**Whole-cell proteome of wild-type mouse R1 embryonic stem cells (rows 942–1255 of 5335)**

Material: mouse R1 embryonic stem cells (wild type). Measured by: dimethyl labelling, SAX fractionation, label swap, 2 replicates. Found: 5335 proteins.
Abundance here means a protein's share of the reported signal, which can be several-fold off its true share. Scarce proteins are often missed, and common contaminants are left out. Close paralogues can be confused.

{"rank": 942, "symbol": "Kif15", "amount (%)": 0.017, "detected in": "2/2"}
{"rank": 943, "symbol": "Nit2", "amount (%)": 0.017, "detected in": "2/2"}
{"rank": 944, "symbol": "Znrd2", "amount (%)": 0.017, "detected in": "2/2"}
{"rank": 945, "symbol": "Rfc5", "amount (%)": 0.017, "detected in": "2/2"}
{"rank": 946, "symbol": "Atp6v1h", "amount (%)": 0.017, "detected in": "2/2"}
{"rank": 947, "symbol": "Pfdn5", "amount (%)": 0.017, "detected in": "2/2"}
{"rank": 948, "symbol": "Clpp", "amount (%)": 0.017, "detected in": "2/2"}
{"rank": 949, "symbol": "Arpp19", "amount (%)": 0.017, "detected in": "2/2"}
{"rank": 950, "symbol": "Nup188", "amount (%)": 0.017, "detected in": "2/2"}
{"rank": 951, "symbol": "Bcat2", "amount (%)": 0.017, "detected in": "2/2"}
{"rank": 952, "symbol": "Adk", "amount (%)": 0.017, "detected in": "2/2"}
{"rank": 953, "symbol": "H1-1", "amount (%)": 0.017, "detected in": "2/2"}
{"rank": 954, "symbol": "Acadm", "amount (%)": 0.017, "detected in": "2/2"}
{"rank": 955, "symbol": "Msmo1", "amount (%)": 0.017, "detected in": "2/2"}
{"rank": 956, "symbol": "Ercc6l", "amount (%)": 0.017, "detected in": "2/2"}
{"rank": 957, "symbol": "Cycs", "amount (%)": 0.017, "detected in": "2/2"}
{"rank": 958, "symbol": "Mlec", "amount (%)": 0.017, "detected in": "2/2"}
{"rank": 959, "symbol": "Wdr18", "amount (%)": 0.016, "detected in": "2/2"}
{"rank": 960, "symbol": "Hmox2", "amount (%)": 0.016, "detected in": "2/2"}
{"rank": 961, "symbol": "Cops7a", "amount (%)": 0.016, "detected in": "2/2"}
{"rank": 962, "symbol": "Ppp2r5d", "amount (%)": 0.016, "detected in": "2/2"}
{"rank": 963, "symbol": "Metap2", "amount (%)": 0.016, "detected in": "2/2"}
{"rank": 964, "symbol": "Rps4l", "amount (%)": 0.016, "detected in": "2/2"}
{"rank": 965, "symbol": "Ptpa", "amount (%)": 0.016, "detected in": "2/2"}
{"rank": 966, "symbol": "Thumpd1", "amount (%)": 0.016, "detected in": "2/2"}
{"rank": 967, "symbol": "Grpel1", "amount (%)": 0.016, "detected in": "2/2"}
{"rank": 968, "symbol": "Heatr1", "amount (%)": 0.016, "detected in": "2/2"}
{"rank": 969, "symbol": "Heatr3", "amount (%)": 0.016, "detected in": "2/2"}
{"rank": 970, "symbol": "Clic1", "amount (%)": 0.016, "detected in": "2/2"}
{"rank": 971, "symbol": "Acp1", "amount (%)": 0.016, "detected in": "2/2"}
{"rank": 972, "symbol": "Gins4", "amount (%)": 0.016, "detected in": "2/2"}
{"rank": 973, "symbol": "Arl3", "amount (%)": 0.016, "detected in": "2/2"}
{"rank": 974, "symbol": "Acp6", "amount (%)": 0.016, "detected in": "2/2"}
{"rank": 975, "symbol": "Fam50a", "amount (%)": 0.016, "detected in": "2/2"}
{"rank": 976, "symbol": "Grb2", "amount (%)": 0.016, "detected in": "2/2"}
{"rank": 977, "symbol": "Cul5", "amount (%)": 0.016, "detected in": "2/2"}
{"rank": 978, "symbol": "Sarnp", "amount (%)": 0.016, "detected in": "2/2"}
{"rank": 979, "symbol": "Eif1a", "amount (%)": 0.016, "detected in": "2/2"}
{"rank": 980, "symbol": "Wdhd1", "amount (%)": 0.016, "detected in": "2/2"}
{"rank": 981, "symbol": "Trip13", "amount (%)": 0.016, "detected in": "2/2"}
{"rank": 982, "symbol": "Dcakd", "amount (%)": 0.016, "detected in": "2/2"}
{"rank": 983, "symbol": "Hnrnpll", "amount (%)": 0.016, "detected in": "2/2"}
{"rank": 984, "symbol": "Nxf1", "amount (%)": 0.016, "detected in": "2/2"}
{"rank": 985, "symbol": "Tpm4", "amount (%)": 0.016, "detected in": "2/2"}
{"rank": 986, "symbol": "Eif2b1", "amount (%)": 0.016, "detected in": "2/2"}
{"rank": 987, "symbol": "Crnkl1", "amount (%)": 0.016, "detected in": "2/2"}
{"rank": 988, "symbol": "Me1", "amount (%)": 0.016, "detected in": "2/2"}
{"rank": 989, "symbol": "Psmb4", "amount (%)": 0.016, "detected in": "2/2"}
{"rank": 990, "symbol": "Lactb2", "amount (%)": 0.016, "detected in": "2/2"}
{"rank": 991, "symbol": "Rhoa", "amount (%)": 0.016, "detected in": "2/2"}
{"rank": 992, "symbol": "Atp1b3", "amount (%)": 0.016, "detected in": "2/2"}
{"rank": 993, "symbol": "Xpo7", "amount (%)": 0.016, "detected in": "2/2"}
{"rank": 994, "symbol": "Zwint", "amount (%)": 0.016, "detected in": "2/2"}
{"rank": 995, "symbol": "Manf", "amount (%)": 0.016, "detected in": "2/2"}
{"rank": 996, "symbol": "Casp3", "amount (%)": 0.016, "detected in": "2/2"}
{"rank": 997, "symbol": "Gstm1", "amount (%)": 0.016, "detected in": "2/2"}
{"rank": 998, "symbol": "Lamp1", "amount (%)": 0.016, "detected in": "2/2"}
{"rank": 999, "symbol": "Sod2", "amount (%)": 0.016, "detected in": "2/2"}
{"rank": 1000, "symbol": "Ddx42", "amount (%)": 0.016, "detected in": "2/2"}
{"rank": 1001, "symbol": "Llgl2", "amount (%)": 0.016, "detected in": "2/2"}
{"rank": 1002, "symbol": "Pold1", "amount (%)": 0.016, "detected in": "2/2"}
{"rank": 1003, "symbol": "Rpap3", "amount (%)": 0.016, "detected in": "2/2"}
{"rank": 1004, "symbol": "Dut", "amount (%)": 0.016, "detected in": "2/2"}
{"rank": 1005, "symbol": "Papola", "amount (%)": 0.016, "detected in": "2/2"}
{"rank": 1006, "symbol": "Cth", "amount (%)": 0.016, "detected in": "2/2"}
{"rank": 1007, "symbol": "Rap1a", "amount (%)": 0.016, "detected in": "2/2"}
{"rank": 1008, "symbol": "Rab6a/Rab6b", "amount (%)": 0.016, "detected in": "2/2"}
{"rank": 1009, "symbol": "Rfc4", "amount (%)": 0.016, "detected in": "2/2"}
{"rank": 1010, "symbol": "Prpf31", "amount (%)": 0.016, "detected in": "2/2"}
{"rank": 1011, "symbol": "Herc4", "amount (%)": 0.016, "detected in": "2/2"}
{"rank": 1012, "symbol": "Map2k1", "amount (%)": 0.016, "detected in": "2/2"}
{"rank": 1013, "symbol": "Nln", "amount (%)": 0.016, "detected in": "2/2"}
{"rank": 1014, "symbol": "Sart1", "amount (%)": 0.016, "detected in": "2/2"}
{"rank": 1015, "symbol": "Gss", "amount (%)": 0.016, "detected in": "2/2"}
{"rank": 1016, "symbol": "Dnm1l", "amount (%)": 0.015, "detected in": "2/2"}
{"rank": 1017, "symbol": "Fnta", "amount (%)": 0.015, "detected in": "2/2"}
{"rank": 1018, "symbol": "Golgb1", "amount (%)": 0.015, "detected in": "2/2"}
{"rank": 1019, "symbol": "Cpsf3", "amount (%)": 0.015, "detected in": "2/2"}
{"rank": 1020, "symbol": "Dhodh", "amount (%)": 0.015, "detected in": "2/2"}
{"rank": 1021, "symbol": "Colgalt1", "amount (%)": 0.015, "detected in": "2/2"}
{"rank": 1022, "symbol": "Srsf3", "amount (%)": 0.015, "detected in": "2/2"}
{"rank": 1023, "symbol": "Polr2a", "amount (%)": 0.015, "detected in": "2/2"}
{"rank": 1024, "symbol": "Ppih", "amount (%)": 0.015, "detected in": "2/2"}
{"rank": 1025, "symbol": "Srsf11", "amount (%)": 0.015, "detected in": "2/2"}
{"rank": 1026, "symbol": "Impa1", "amount (%)": 0.015, "detected in": "2/2"}
{"rank": 1027, "symbol": "Cherp", "amount (%)": 0.015, "detected in": "2/2"}
{"rank": 1028, "symbol": "Htatsf1", "amount (%)": 0.015, "detected in": "2/2"}
{"rank": 1029, "symbol": "Acin1", "amount (%)": 0.015, "detected in": "2/2"}
{"rank": 1030, "symbol": "Nudcd1", "amount (%)": 0.015, "detected in": "2/2"}
{"rank": 1031, "symbol": "Xrn2", "amount (%)": 0.015, "detected in": "2/2"}
{"rank": 1032, "symbol": "Ubl4a", "amount (%)": 0.015, "detected in": "2/2"}
{"rank": 1033, "symbol": "Rbpj", "amount (%)": 0.015, "detected in": "2/2"}
{"rank": 1034, "symbol": "Plrg1", "amount (%)": 0.015, "detected in": "2/2"}
{"rank": 1035, "symbol": "Agps", "amount (%)": 0.015, "detected in": "2/2"}
{"rank": 1036, "symbol": "Timeless", "amount (%)": 0.015, "detected in": "2/2"}
{"rank": 1037, "symbol": "Tpd52", "amount (%)": 0.015, "detected in": "2/2"}
{"rank": 1038, "symbol": "Ube2m", "amount (%)": 0.015, "detected in": "2/2"}
{"rank": 1039, "symbol": "Itpa", "amount (%)": 0.015, "detected in": "2/2"}
{"rank": 1040, "symbol": "Nup88", "amount (%)": 0.015, "detected in": "2/2"}
{"rank": 1041, "symbol": "Myg1", "amount (%)": 0.015, "detected in": "2/2"}
{"rank": 1042, "symbol": "Wapl", "amount (%)": 0.015, "detected in": "2/2"}
{"rank": 1043, "symbol": "Psme4", "amount (%)": 0.015, "detected in": "2/2"}
{"rank": 1044, "symbol": "Pmm1", "amount (%)": 0.015, "detected in": "2/2"}
{"rank": 1045, "symbol": "Pck2", "amount (%)": 0.015, "detected in": "2/2"}
{"rank": 1046, "symbol": "Ube2z", "amount (%)": 0.015, "detected in": "2/2"}
{"rank": 1047, "symbol": "Fto", "amount (%)": 0.015, "detected in": "2/2"}
{"rank": 1048, "symbol": "Pole", "amount (%)": 0.015, "detected in": "2/2"}
{"rank": 1049, "symbol": "Echs1", "amount (%)": 0.015, "detected in": "2/2"}
{"rank": 1050, "symbol": "Myh10", "amount (%)": 0.015, "detected in": "2/2"}
{"rank": 1051, "symbol": "Pcid2", "amount (%)": 0.015, "detected in": "2/2"}
{"rank": 1052, "symbol": "Ssbp1", "amount (%)": 0.015, "detected in": "2/2"}
{"rank": 1053, "symbol": "Gps1", "amount (%)": 0.015, "detected in": "2/2"}
{"rank": 1054, "symbol": "Rrp12", "amount (%)": 0.015, "detected in": "2/2"}
{"rank": 1055, "symbol": "Ndufs3", "amount (%)": 0.015, "detected in": "2/2"}
{"rank": 1056, "symbol": "Psmb7", "amount (%)": 0.015, "detected in": "2/2"}
{"rank": 1057, "symbol": "Msto1", "amount (%)": 0.015, "detected in": "2/2"}
{"rank": 1058, "symbol": "Prim1", "amount (%)": 0.015, "detected in": "2/2"}
{"rank": 1059, "symbol": "Ube2o", "amount (%)": 0.015, "detected in": "2/2"}
{"rank": 1060, "symbol": "Cope", "amount (%)": 0.015, "detected in": "2/2"}
{"rank": 1061, "symbol": "Impact", "amount (%)": 0.015, "detected in": "2/2"}
{"rank": 1062, "symbol": "Pus7", "amount (%)": 0.015, "detected in": "2/2"}
{"rank": 1063, "symbol": "Dnpep", "amount (%)": 0.015, "detected in": "2/2"}
{"rank": 1064, "symbol": "Samhd1", "amount (%)": 0.015, "detected in": "2/2"}
{"rank": 1065, "symbol": "Ckap4", "amount (%)": 0.015, "detected in": "2/2"}
{"rank": 1066, "symbol": "Septin1", "amount (%)": 0.015, "detected in": "2/2"}
{"rank": 1067, "symbol": "Cab39", "amount (%)": 0.015, "detected in": "2/2"}
{"rank": 1068, "symbol": "Prim2", "amount (%)": 0.015, "detected in": "2/2"}
{"rank": 1069, "symbol": "Khdrbs1", "amount (%)": 0.015, "detected in": "2/2"}
{"rank": 1070, "symbol": "Uck2", "amount (%)": 0.015, "detected in": "2/2"}
{"rank": 1071, "symbol": "Hadh", "amount (%)": 0.014, "detected in": "2/2"}
{"rank": 1072, "symbol": "Ndufa10", "amount (%)": 0.014, "detected in": "2/2"}
{"rank": 1073, "symbol": "Esd", "amount (%)": 0.014, "detected in": "2/2"}
{"rank": 1074, "symbol": "Myl12b/Myl9", "amount (%)": 0.014, "detected in": "2/2"}
{"rank": 1075, "symbol": "Prdx3", "amount (%)": 0.014, "detected in": "2/2"}
{"rank": 1076, "symbol": "Utp20", "amount (%)": 0.014, "detected in": "2/2"}
{"rank": 1077, "symbol": "Cmpk1", "amount (%)": 0.014, "detected in": "2/2"}
{"rank": 1078, "symbol": "Gfpt1", "amount (%)": 0.014, "detected in": "2/2"}
{"rank": 1079, "symbol": "Itga6", "amount (%)": 0.014, "detected in": "2/2"}
{"rank": 1080, "symbol": "Irf2bpl", "amount (%)": 0.014, "detected in": "2/2"}
{"rank": 1081, "symbol": "Adissp", "amount (%)": 0.014, "detected in": "2/2"}
{"rank": 1082, "symbol": "Ncbp1", "amount (%)": 0.014, "detected in": "2/2"}
{"rank": 1083, "symbol": "Ddx20", "amount (%)": 0.014, "detected in": "2/2"}
{"rank": 1084, "symbol": "Zranb2", "amount (%)": 0.014, "detected in": "2/2"}
{"rank": 1085, "symbol": "Ddx3y", "amount (%)": 0.014, "detected in": "2/2"}
{"rank": 1086, "symbol": "Ap1b1", "amount (%)": 0.014, "detected in": "2/2"}
{"rank": 1087, "symbol": "Cdk4", "amount (%)": 0.014, "detected in": "2/2"}
{"rank": 1088, "symbol": "Tmed10", "amount (%)": 0.014, "detected in": "2/2"}
{"rank": 1089, "symbol": "Nckap1", "amount (%)": 0.014, "detected in": "2/2"}
{"rank": 1090, "symbol": "Rbm3", "amount (%)": 0.014, "detected in": "2/2"}
{"rank": 1091, "symbol": "Elp2", "amount (%)": 0.014, "detected in": "2/2"}
{"rank": 1092, "symbol": "Twf1", "amount (%)": 0.014, "detected in": "2/2"}
{"rank": 1093, "symbol": "Prmt3", "amount (%)": 0.014, "detected in": "2/2"}
{"rank": 1094, "symbol": "Hectd1", "amount (%)": 0.014, "detected in": "2/2"}
{"rank": 1095, "symbol": "Impa2", "amount (%)": 0.014, "detected in": "2/2"}
{"rank": 1096, "symbol": "Adi1", "amount (%)": 0.014, "detected in": "2/2"}
{"rank": 1097, "symbol": "Dek", "amount (%)": 0.014, "detected in": "2/2"}
{"rank": 1098, "symbol": "Capn1", "amount (%)": 0.014, "detected in": "2/2"}
{"rank": 1099, "symbol": "Dppa5a", "amount (%)": 0.014, "detected in": "2/2"}
{"rank": 1100, "symbol": "Atp5mk", "amount (%)": 0.014, "detected in": "2/2"}
{"rank": 1101, "symbol": "Tsnax", "amount (%)": 0.014, "detected in": "2/2"}
{"rank": 1102, "symbol": "Snrpd1", "amount (%)": 0.014, "detected in": "2/2"}
{"rank": 1103, "symbol": "Lypla1", "amount (%)": 0.014, "detected in": "2/2"}
{"rank": 1104, "symbol": "Nans", "amount (%)": 0.014, "detected in": "2/2"}
{"rank": 1105, "symbol": "Fabp5", "amount (%)": 0.014, "detected in": "2/2"}
{"rank": 1106, "symbol": "Hsd17b4", "amount (%)": 0.014, "detected in": "2/2"}
{"rank": 1107, "symbol": "Dnajb1", "amount (%)": 0.014, "detected in": "2/2"}
{"rank": 1108, "symbol": "Sec61b", "amount (%)": 0.014, "detected in": "1/2"}
{"rank": 1109, "symbol": "Mms19", "amount (%)": 0.014, "detected in": "2/2"}
{"rank": 1110, "symbol": "Akap1", "amount (%)": 0.014, "detected in": "2/2"}
{"rank": 1111, "symbol": "Plin3", "amount (%)": 0.014, "detected in": "2/2"}
{"rank": 1112, "symbol": "Slc2a1", "amount (%)": 0.014, "detected in": "2/2"}
{"rank": 1113, "symbol": "Cdc123", "amount (%)": 0.014, "detected in": "2/2"}
{"rank": 1114, "symbol": "Sdhb", "amount (%)": 0.014, "detected in": "2/2"}
{"rank": 1115, "symbol": "Kif13b", "amount (%)": 0.014, "detected in": "2/2"}
{"rank": 1116, "symbol": "Ap1m1", "amount (%)": 0.014, "detected in": "2/2"}
{"rank": 1117, "symbol": "Wbp11", "amount (%)": 0.014, "detected in": "2/2"}
{"rank": 1118, "symbol": "Emd", "amount (%)": 0.014, "detected in": "2/2"}
{"rank": 1119, "symbol": "Rac1/Rac3", "amount (%)": 0.014, "detected in": "2/2"}
{"rank": 1120, "symbol": "Niban2", "amount (%)": 0.014, "detected in": "2/2"}
{"rank": 1121, "symbol": "Rpap1", "amount (%)": 0.014, "detected in": "2/2"}
{"rank": 1122, "symbol": "Nup54", "amount (%)": 0.014, "detected in": "2/2"}
{"rank": 1123, "symbol": "U2af1", "amount (%)": 0.014, "detected in": "2/2"}
{"rank": 1124, "symbol": "Sec23b", "amount (%)": 0.014, "detected in": "2/2"}
{"rank": 1125, "symbol": "Eef1e1", "amount (%)": 0.014, "detected in": "2/2"}
{"rank": 1126, "symbol": "Prkci", "amount (%)": 0.013, "detected in": "2/2"}
{"rank": 1127, "symbol": "Erc1", "amount (%)": 0.013, "detected in": "2/2"}
{"rank": 1128, "symbol": "Rfc3", "amount (%)": 0.013, "detected in": "2/2"}
{"rank": 1129, "symbol": "Letm1", "amount (%)": 0.013, "detected in": "2/2"}
{"rank": 1130, "symbol": "Hspbap1", "amount (%)": 0.013, "detected in": "2/2"}
{"rank": 1131, "symbol": "Srrm1", "amount (%)": 0.013, "detected in": "2/2"}
{"rank": 1132, "symbol": "Wnk1", "amount (%)": 0.013, "detected in": "2/2"}
{"rank": 1133, "symbol": "Ndufv1", "amount (%)": 0.013, "detected in": "2/2"}
{"rank": 1134, "symbol": "Jpt1", "amount (%)": 0.013, "detected in": "2/2"}
{"rank": 1135, "symbol": "Dhx38", "amount (%)": 0.013, "detected in": "2/2"}
{"rank": 1136, "symbol": "Ap3m1", "amount (%)": 0.013, "detected in": "2/2"}
{"rank": 1137, "symbol": "Vps26a", "amount (%)": 0.013, "detected in": "2/2"}
{"rank": 1138, "symbol": "Pgm2", "amount (%)": 0.013, "detected in": "2/2"}
{"rank": 1139, "symbol": "Prdx5", "amount (%)": 0.013, "detected in": "2/2"}
{"rank": 1140, "symbol": "Aacs", "amount (%)": 0.013, "detected in": "2/2"}
{"rank": 1141, "symbol": "Dld", "amount (%)": 0.013, "detected in": "2/2"}
{"rank": 1142, "symbol": "Gemin4", "amount (%)": 0.013, "detected in": "2/2"}
{"rank": 1143, "symbol": "Tjp1", "amount (%)": 0.013, "detected in": "2/2"}
{"rank": 1144, "symbol": "Rnaseh2b", "amount (%)": 0.013, "detected in": "2/2"}
{"rank": 1145, "symbol": "Atp13a1", "amount (%)": 0.013, "detected in": "2/2"}
{"rank": 1146, "symbol": "Hnrnpa0", "amount (%)": 0.013, "detected in": "2/2"}
{"rank": 1147, "symbol": "Eif4b", "amount (%)": 0.013, "detected in": "2/2"}
{"rank": 1148, "symbol": "Nup50", "amount (%)": 0.013, "detected in": "2/2"}
{"rank": 1149, "symbol": "Srpk1", "amount (%)": 0.013, "detected in": "2/2"}
{"rank": 1150, "symbol": "Supt6h", "amount (%)": 0.013, "detected in": "2/2"}
{"rank": 1151, "symbol": "Taf7", "amount (%)": 0.013, "detected in": "2/2"}
{"rank": 1152, "symbol": "Rad51", "amount (%)": 0.013, "detected in": "2/2"}
{"rank": 1153, "symbol": "Sbno1", "amount (%)": 0.013, "detected in": "2/2"}
{"rank": 1154, "symbol": "Thada", "amount (%)": 0.013, "detected in": "2/2"}
{"rank": 1155, "symbol": "Rnf17", "amount (%)": 0.013, "detected in": "2/2"}
{"rank": 1156, "symbol": "Usp24", "amount (%)": 0.013, "detected in": "2/2"}
{"rank": 1157, "symbol": "Thrap3", "amount (%)": 0.013, "detected in": "2/2"}
{"rank": 1158, "symbol": "Golm2", "amount (%)": 0.013, "detected in": "2/2"}
{"rank": 1159, "symbol": "Tubb6", "amount (%)": 0.013, "detected in": "2/2"}
{"rank": 1160, "symbol": "Afdn", "amount (%)": 0.013, "detected in": "2/2"}
{"rank": 1161, "symbol": "Seh1l", "amount (%)": 0.013, "detected in": "2/2"}
{"rank": 1162, "symbol": "Exosc7", "amount (%)": 0.013, "detected in": "2/2"}
{"rank": 1163, "symbol": "Mta2", "amount (%)": 0.013, "detected in": "2/2"}
{"rank": 1164, "symbol": "Ppp5c", "amount (%)": 0.013, "detected in": "2/2"}
{"rank": 1165, "symbol": "Hnrnpul1", "amount (%)": 0.013, "detected in": "2/2"}
{"rank": 1166, "symbol": "Bysl", "amount (%)": 0.013, "detected in": "2/2"}
{"rank": 1167, "symbol": "Ltn1", "amount (%)": 0.013, "detected in": "2/2"}
{"rank": 1168, "symbol": "Ppm1b", "amount (%)": 0.013, "detected in": "2/2"}
{"rank": 1169, "symbol": "Cstb", "amount (%)": 0.013, "detected in": "2/2"}
{"rank": 1170, "symbol": "Ak4", "amount (%)": 0.013, "detected in": "2/2"}
{"rank": 1171, "symbol": "Zpr1", "amount (%)": 0.013, "detected in": "2/2"}
{"rank": 1172, "symbol": "Cdk11b", "amount (%)": 0.013, "detected in": "2/2"}
{"rank": 1173, "symbol": "Tomm34", "amount (%)": 0.013, "detected in": "2/2"}
{"rank": 1174, "symbol": "Mtmr7", "amount (%)": 0.013, "detected in": "2/2"}
{"rank": 1175, "symbol": "Bccip", "amount (%)": 0.013, "detected in": "2/2"}
{"rank": 1176, "symbol": "Anxa4", "amount (%)": 0.013, "detected in": "2/2"}
{"rank": 1177, "symbol": "Vac14", "amount (%)": 0.013, "detected in": "2/2"}
{"rank": 1178, "symbol": "Pdxk", "amount (%)": 0.013, "detected in": "2/2"}
{"rank": 1179, "symbol": "Pdxdc1", "amount (%)": 0.013, "detected in": "2/2"}
{"rank": 1180, "symbol": "Gnl3", "amount (%)": 0.013, "detected in": "2/2"}
{"rank": 1181, "symbol": "Ncaph", "amount (%)": 0.013, "detected in": "2/2"}
{"rank": 1182, "symbol": "Itpk1", "amount (%)": 0.013, "detected in": "2/2"}
{"rank": 1183, "symbol": "Ap3b1", "amount (%)": 0.013, "detected in": "2/2"}
{"rank": 1184, "symbol": "Ube3a", "amount (%)": 0.013, "detected in": "2/2"}
{"rank": 1185, "symbol": "Pawr", "amount (%)": 0.013, "detected in": "2/2"}
{"rank": 1186, "symbol": "Paf1", "amount (%)": 0.013, "detected in": "2/2"}
{"rank": 1187, "symbol": "Psmb6", "amount (%)": 0.013, "detected in": "2/2"}
{"rank": 1188, "symbol": "Morc3", "amount (%)": 0.013, "detected in": "2/2"}
{"rank": 1189, "symbol": "Polr1c", "amount (%)": 0.012, "detected in": "2/2"}
{"rank": 1190, "symbol": "Cand2", "amount (%)": 0.012, "detected in": "2/2"}
{"rank": 1191, "symbol": "Btaf1", "amount (%)": 0.012, "detected in": "2/2"}
{"rank": 1192, "symbol": "Eif2b5", "amount (%)": 0.012, "detected in": "2/2"}
{"rank": 1193, "symbol": "Cnot9", "amount (%)": 0.012, "detected in": "2/2"}
{"rank": 1194, "symbol": "Sec23ip", "amount (%)": 0.012, "detected in": "2/2"}
{"rank": 1195, "symbol": "Snrpa1", "amount (%)": 0.012, "detected in": "2/2"}
{"rank": 1196, "symbol": "Hsd17b10", "amount (%)": 0.012, "detected in": "2/2"}
{"rank": 1197, "symbol": "Pelp1", "amount (%)": 0.012, "detected in": "2/2"}
{"rank": 1198, "symbol": "Cobl", "amount (%)": 0.012, "detected in": "2/2"}
{"rank": 1199, "symbol": "Eif4e", "amount (%)": 0.012, "detected in": "2/2"}
{"rank": 1200, "symbol": "Luc7l3", "amount (%)": 0.012, "detected in": "2/2"}
{"rank": 1201, "symbol": "Zc3hc1", "amount (%)": 0.012, "detected in": "2/2"}
{"rank": 1202, "symbol": "Arih1", "amount (%)": 0.012, "detected in": "2/2"}
{"rank": 1203, "symbol": "Gdi1", "amount (%)": 0.012, "detected in": "2/2"}
{"rank": 1204, "symbol": "Gna11", "amount (%)": 0.012, "detected in": "2/2"}
{"rank": 1205, "symbol": "Gclm", "amount (%)": 0.012, "detected in": "2/2"}
{"rank": 1206, "symbol": "Acsl1", "amount (%)": 0.012, "detected in": "2/2"}
{"rank": 1207, "symbol": "Gtf2e2", "amount (%)": 0.012, "detected in": "2/2"}
{"rank": 1208, "symbol": "Map1b", "amount (%)": 0.012, "detected in": "2/2"}
{"rank": 1209, "symbol": "Klhdc4", "amount (%)": 0.012, "detected in": "2/2"}
{"rank": 1210, "symbol": "Hdac2", "amount (%)": 0.012, "detected in": "2/2"}
{"rank": 1211, "symbol": "Prkaca", "amount (%)": 0.012, "detected in": "2/2"}
{"rank": 1212, "symbol": "Pycard", "amount (%)": 0.012, "detected in": "2/2"}
{"rank": 1213, "symbol": "Clint1", "amount (%)": 0.012, "detected in": "2/2"}
{"rank": 1214, "symbol": "Agk", "amount (%)": 0.012, "detected in": "2/2"}
{"rank": 1215, "symbol": "Prkar1a", "amount (%)": 0.012, "detected in": "2/2"}
{"rank": 1216, "symbol": "Pald1", "amount (%)": 0.012, "detected in": "2/2"}
{"rank": 1217, "symbol": "Spag7", "amount (%)": 0.012, "detected in": "2/2"}
{"rank": 1218, "symbol": "Tkfc", "amount (%)": 0.012, "detected in": "2/2"}
{"rank": 1219, "symbol": "Tbc1d15", "amount (%)": 0.012, "detected in": "2/2"}
{"rank": 1220, "symbol": "Yme1l1", "amount (%)": 0.012, "detected in": "2/2"}
{"rank": 1221, "symbol": "Bax", "amount (%)": 0.012, "detected in": "2/2"}
{"rank": 1222, "symbol": "Mat2b", "amount (%)": 0.012, "detected in": "2/2"}
{"rank": 1223, "symbol": "Smu1", "amount (%)": 0.012, "detected in": "2/2"}
{"rank": 1224, "symbol": "Snrpf", "amount (%)": 0.012, "detected in": "2/2"}
{"rank": 1225, "symbol": "Tecr", "amount (%)": 0.012, "detected in": "2/2"}
{"rank": 1226, "symbol": "Las1l", "amount (%)": 0.012, "detected in": "2/2"}
{"rank": 1227, "symbol": "Ppp4r2", "amount (%)": 0.012, "detected in": "2/2"}
{"rank": 1228, "symbol": "Rpl28", "amount (%)": 0.012, "detected in": "2/2"}
{"rank": 1229, "symbol": "Ranbp3", "amount (%)": 0.012, "detected in": "2/2"}
{"rank": 1230, "symbol": "Dad1", "amount (%)": 0.012, "detected in": "2/2"}
{"rank": 1231, "symbol": "Pin1", "amount (%)": 0.012, "detected in": "2/2"}
{"rank": 1232, "symbol": "Maoa", "amount (%)": 0.012, "detected in": "2/2"}
{"rank": 1233, "symbol": "Cks2", "amount (%)": 0.012, "detected in": "2/2"}
{"rank": 1234, "symbol": "Pmvk", "amount (%)": 0.012, "detected in": "2/2"}
{"rank": 1235, "symbol": "Pmpca", "amount (%)": 0.012, "detected in": "2/2"}
{"rank": 1236, "symbol": "Mkln1", "amount (%)": 0.012, "detected in": "2/2"}
{"rank": 1237, "symbol": "Sgta", "amount (%)": 0.012, "detected in": "2/2"}
{"rank": 1238, "symbol": "Cip2a", "amount (%)": 0.012, "detected in": "2/2"}
{"rank": 1239, "symbol": "Cisd1", "amount (%)": 0.012, "detected in": "2/2"}
{"rank": 1240, "symbol": "Pou5f1", "amount (%)": 0.012, "detected in": "2/2"}
{"rank": 1241, "symbol": "Clta", "amount (%)": 0.012, "detected in": "2/2"}
{"rank": 1242, "symbol": "Kntc1", "amount (%)": 0.012, "detected in": "2/2"}
{"rank": 1243, "symbol": "Nisch", "amount (%)": 0.012, "detected in": "2/2"}
{"rank": 1244, "symbol": "Prpf6", "amount (%)": 0.012, "detected in": "2/2"}
{"rank": 1245, "symbol": "Akr1a1", "amount (%)": 0.012, "detected in": "2/2"}
{"rank": 1246, "symbol": "Ptgr1", "amount (%)": 0.012, "detected in": "2/2"}
{"rank": 1247, "symbol": "Ap2m1", "amount (%)": 0.011, "detected in": "2/2"}
{"rank": 1248, "symbol": "Kif4", "amount (%)": 0.011, "detected in": "2/2"}
{"rank": 1249, "symbol": "Arf6", "amount (%)": 0.011, "detected in": "2/2"}
{"rank": 1250, "symbol": "Fam136a", "amount (%)": 0.011, "detected in": "2/2"}
{"rank": 1251, "symbol": "Dync1i2", "amount (%)": 0.011, "detected in": "2/2"}
{"rank": 1252, "symbol": "Uqcr10", "amount (%)": 0.011, "detected in": "2/2"}
{"rank": 1253, "symbol": "Swi5", "amount (%)": 0.011, "detected in": "2/2"}
{"rank": 1254, "symbol": "Pak1ip1", "amount (%)": 0.011, "detected in": "2/2"}
{"rank": 1255, "symbol": "Psmg1", "amount (%)": 0.011, "detected in": "2/2"}